## Chromatin-associated proteome of human U2OS ARH3-knockout cells after 90 min H2O2 (rows 1–594 of 4159)

Human U2OS osteosarcoma cells lacking ARH3 (ADPRS), the hydrolase that removes serine-linked ADP-ribose, were exposed to hydrogen peroxide for 90 minutes in the presence of DMSO vehicle. The chromatin-bound protein fraction was isolated by subcellular fractionation and analysed by label-free data-independent mass spectrometry. Without ARH3, DNA damage leaves persistently high levels of serine mono-ADP-ribosylation on histones and other chromatin proteins.

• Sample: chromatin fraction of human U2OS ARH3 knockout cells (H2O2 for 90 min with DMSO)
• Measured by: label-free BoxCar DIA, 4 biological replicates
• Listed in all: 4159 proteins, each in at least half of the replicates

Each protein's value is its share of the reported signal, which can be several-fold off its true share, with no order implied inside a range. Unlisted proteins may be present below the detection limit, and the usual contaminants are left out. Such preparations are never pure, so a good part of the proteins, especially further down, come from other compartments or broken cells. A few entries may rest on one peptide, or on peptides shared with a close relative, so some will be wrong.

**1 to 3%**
• ACTB/ACTG1
• ACTN4/ACTN1
• DDX5/DDX17
• H2AX/H2AC21
• H2BC12L/H2BC5
• H3-3A
• H3-7
• H4C1
• HNRNPA1
• HNRNPA2B1
• HNRNPAB
• HNRNPC
• HNRNPDL/HNRNPAB
• HNRNPK
• HNRNPU
• SFPQ/NONO

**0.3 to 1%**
• ACTN1/ACTN2
• ANXA2
• BANF1
• DDX21
• DDX39A/DDX39B
• DHX9
• FUS
• H2AC21
• HNRNPA3
• HNRNPD
• HNRNPF
• HNRNPH3/HNRNPH1/HNRNPH2
• HNRNPL
• HNRNPM
• HNRNPR/SYNCRIP
• ILF3
• LGALS1
• LMNA
• MATR3
• NONO
• NUP93
• PPIA
• PPIB
• RALY
• RBM3
• RBMX/RBMXL1
• SF3B1
• SNRNP70
• SRSF1
• SRSF3
• SRSF4/SRSF5/SRSF6
• SRSF7
• SYNCRIP

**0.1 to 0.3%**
• ACIN1
• BCLAF1
• CBX1
• CCAR1
• CCT8
• CHERP
• CORO1C
• DBN1
• DDX17
• DDX39B
• DDX3X/DDX5/DDX17
• DHX15
• DKC1
• EEF1A2
• EEF1B2
• EEF1D
• EEF2/EFTUD2
• EFTUD2
• EIF4A3
• ELAVL1
• EZR/MSN/RDX
• FBLL1
• FLNA
• GAPDH
• GNA12/GNA13
• H1-4/H1-2
• H2BC21
• HDAC1/HDAC2
• HNRNPA0
• HNRNPH1/HNRNPF/HNRNPH2
• HNRNPH2
• HNRNPUL2
• HSPA5/HSPA8/HSPA2
• HSPA8
• ILF2
• KHDRBS1
• KHDRBS3/KHDRBS1
• MACROH2A1
• MAGOH/MAGOHB
• NCL
• NOP56
• NOP58
• NPM1
• PABPN1
• PARP1
• PCBP2
• PCNA
• PDLIM7
• POTEI/ACTB/ACTG1
• PRPF19
• RAN
• RBBP4/RBBP7
• RBM14
• RBM39
• RNPS1
• S100A10
• SAFB
• SAFB2/SAFB
• SERPINH1
• SF3A1
• SF3A3
• SF3B2
• SF3B3
• SF3B6
• SLC25A5/SLC25A4/SLC25A6
• SMARCA5/SMARCA1
• SMU1
• SNRNP200
• SNRPA1
• SNRPGP15/SNRPG
• SNU13
• SNW1
• SPTAN1
• SPTBN1
• SRRT
• SRSF2/SRSF8
• SRSF6
• SSBP1
• SSRP1
• STRBP
• SUPT16H
• TOP1
• TOP2A
• TPM3/TPM2/TPM1/…
• TRA2B
• U2AF1
• U2AF2
• XRCC5
• XRCC6
• ZFR

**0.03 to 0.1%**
• ABLIM1
• ACTBL2
• ACTG2
• ACTL6A
• ACTR2
• ADAR
• ADGB
• ADNP
• AHNAK
• AP2A1
• AP2A2/AP2A1
• AP2B1/AP1B1
• AP2M1
• AP2S1
• APOBEC3B
• ARGLU1
• ARPC2
• ATAD2
• BAZ1B
• BAZ2A
• BCAS2
• BSG
• BUB3
• CALM1
• CALR
• CAPZA1
• CAPZA2/CAPZA1
• CBX3
• CBX5
• CCAR2
• CCT2
• CCT3
• CCT4
• CCT5
• CCT6A/CCT6B
• CCT7
• CDC5L
• CFL1/CFL2
• CHAMP1
• CHD1/CHD2/CHD9/…
• CHD3/CHD4/CHD5
• CHD4
• CIRBP
• CLTC
• CORO1B
• CPSF1
• CPSF2
• CPSF6
• CPSF7
• CS
• CSRP1
• CSTF2
• CSTF3
• CTBP2/CTBP1
• CTTN
• DAZAP1
• DDB1
• DDX1
• DDX18
• DDX23
• DDX27
• DDX42
• DDX47
• DDX50
• DHRS2
• DNAJC8
• DPYSL5
• DYNLL1
• EEF1G
• EIF4A1/EIF4A2
• EPB41L2
• ERP29
• FAM98B/FAM98A
• FBL
• FDXR
• FEN1
• FIP1L1
• FLNB/FLNA/FLNC
• FLNC
• FUBP1
• FUBP3
• GATAD2B
• GNB1/GNB2/GNB4
• GNB3/GNB1/GNB2/…
• GOT2
• GRWD1
• H1-0
• H1-2
• H2AC7
• H2AZ1/H2AZ2
• HAS1
• HDAC2
• HELZ2
• HK1
• HNRNPUL1
• HSP90AA1/HSP90AB1/HSP90AA2P/…
• HSP90AB1
• HSP90B1
• HSPA1A/HSPA1B
• HSPA9
• HSPD1
• IK
• KDM2A
• KHSRP
• KPNA2
• KPNB1
• KRT18
• KRT8
• LIMA1
• LIMS1
• LMNB1
• LMNB2
• LSM3
• LSM8
• LUC7L3
• MACROH2A2
• MFAP1
• MSN
• MTA2
• MTREX
• MYBBP1A
• MYEF2
• MYH9
• MYL6
• NCBP1
• NCOA5
• NIP7
• NME1
• NOC2L
• NOC3L
• NOP2
• NUDT16L1
• NUDT21
• NUMA1
• P4HB
• PABPC1
• PALM2AKAP2
• PBRM1
• PCBP1
• PCBP4/PCBP1/PCBP2
• PDIA3
• PDIA6
• PGD
• PHB1
• PHB2
• PHF5A
• PLOD1
• PLOD3
• PNN
• POGZ
• POLR2A
• POLR2B
• POLR2E
• POLR2G
• PPIL1
• PPP1CA
• PPP1CB
• PPP1CC/PPP1CA/PPP1CB
• PRDX1/PRDX4
• PRKDC
• PRPF38A
• PRPF40A
• PRPF6
• PRPF8
• PSPC1
• PTBP1
• PTBP2
• PUF60
• PUM3
• RAB13/RAB15/RAB8A/…
• RAB15
• RAC1
• RACK1
• RAD21
• RBM10
• RBM15
• RBM17
• RBM22
• RBM25
• RBM4B/RBM4
• RBM5/RBM10
• RBM8A
• RBMXL1
• RCC1
• RCC2
• RFC5
• RNF114
• RPA1
• RPL10
• RPL11
• RPL14
• RPL15
• RPL19
• RPL22
• RPL27A
• RPL3
• RPL4
• RPL5
• RPL6
• RPL7
• RPS11
• RPS13
• RPS14
• RPS15A
• RPS25
• RPS26/RPS26P11
• RPS3
• RPS3A
• RPS4X
• RPS6
• RPS8
• RPS9
• RPSA
• RRP9
• RRS1
• RSF1
• RSL1D1
• RTCB
• SAP18
• SEPTIN6/SEPTIN8/SEPTIN11
• SEPTIN7
• SF3A2
• SFN
• SHMT2
• SLTM
• SMARCA1
• SMARCA4
• SMARCB1
• SMARCC2/SMARCC1
• SMARCD2
• SMC1A
• SMC3
• SNRNP40
• SON
• SPTBN2/SPTBN1
• SREK1
• SRSF10
• SRSF5
• SRSF9
• STAG2
• SUGP2
• SUPT4H1
• SUPT5H
• SUPT6H
• TAF15
• TARDBP
• TARS1
• TCP1
• TFAM
• THRAP3
• TIA1
• TJP1
• TLN1/TLN2
• TOP2B
• TPM1
• TPM2/TPM1
• TRA2A
• TRIM28
• TUBA1A
• TUBA4A
• TUBB/TUBB4B/TUBB6
• TXNDC5
• U2SURP
• USP39
• VCL
• VCP
• VDAC2
• VIM
• WDR1
• WDR33
• WDR82
• XPNPEP3
• XRN2
• YLPM1
• ZNF326
• ZNF638

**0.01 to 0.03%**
• ACTR3
• ADD1
• ADNP2
• AQR
• ARF4/ARF5
• ARID1A
• ARID1B
• ATP1A1
• ATP1B1
• ATP5F1A
• BRWD3/PHIP/BRWD1
• BUD31
• C1QBP
• CALD1
• CAPZB
• CBFB
• CDCA8
• CDK1
• CDK11A
• CELF1
• CHAF1A
• CMTR1
• CNN1
• COLGALT1
• CPSF3
• CPSF4
• CRTAP
• CSRP2
• CSTF1
• CTCF
• CTDSPL2
• CTNNBL1
• CTNND1
• CUL4A/CUL4B
• DDB2
• DDOST
• DDX46
• DDX49
• DNAJA3
• DNAJB11
• DNMT1
• DNMT3B/DNMT3A
• DPF2
• DUSP15
• EED
• EEF1A1/EEF1A1P5
• EFHD2
• EIF2S1
• EIF4B
• EIF4H
• ENAH
• ERH
• EXOSC6
• FXR1/FXR2/FMR1
• GATAD1
• GDI1/GDI2
• GLYR1
• GRAMD1C
• GTF3C1
• H2BC5
• HDAC3/HDAC1/HDAC2
• HP1BP3
• HSD17B10
• HSD17B4
• HSPB1
• ILK
• INCENP
• KDM1A
• LBR
• LRPPRC
• MCM5
• MDC1
• METAP1
• MIF
• MRPS2
• MYL12B/MYL12A
• MYL9
• MYO1C
• NCBP3
• NIPSNAP1
• NOL10
• NOP16
• NUP98
• NXF1
• OAT
• P3H1/P3H2
• PAICS
• PARP2
• PDCD11
• PDHA1
• PDHB
• PDIA4
• PDS5B
• PES1
• PGAM5
• PHF14
• PHIP
• PLEC
• PLRG1
• PMPCB/UQCRC1
• POLR1C
• POLR2C
• POLR2F
• PPHLN1
• PPIE
• PPP1R18
• PQBP1
• PRMT1
• PRPF4
• PSME3
• PTBP3/PTBP1
• PWP2
• RAE1
• RBM12B
• RBM6/RBM10
• RNF2
• RNMT
• RPA2
• RPA3
• RPL13
• RPL18
• RPL18A
• RPL23
• RPL24
• RPL29
• RPL8
• RPLP0
• RPLP2
• RPN1
• RPS18
• RPS2
• RPS27A
• RPS5
• RUVBL1
• RUVBL2
• SART1
• SEPTIN2
• SEPTIN9
• SHQ1
• SIN3A
• SLC25A3
• SMARCA2/SMARCA4
• SMARCC1
• SMCHD1
• SND1
• SNRPD1
• SNRPE
• SPTB/SPTBN1
• STAG1
• SUV39H2
• SYMPK
• TASOR
• TCERG1
• THOC1
• THOC2
• TIAL1
• TIMM13
• TJP2
• TMPO
• TNKS1BP1
• TP53BP1
• TPX2
• TUBA3E/TUBA1A
• TUFM
• UBTF
• UHRF1
• UTP25
• VRK1
• XPC
• YBX1
• YTHDC1
• YWHAQ/YWHAB/SFN/…
• YWHAZ
• ZC3H11A
• ZC3H18
• ZMAT2
• ZMYM4
• ZMYND8
• ZNF207

Core histones, hnRNPs and SR splicing factors rank highest, as expected for a chromatin pellet that also retains RNA-bound nuclear matrix proteins. Some cytoskeletal proteins such as cytoplasmic actin, alpha-actinins and annexin A2 also co-fractionate.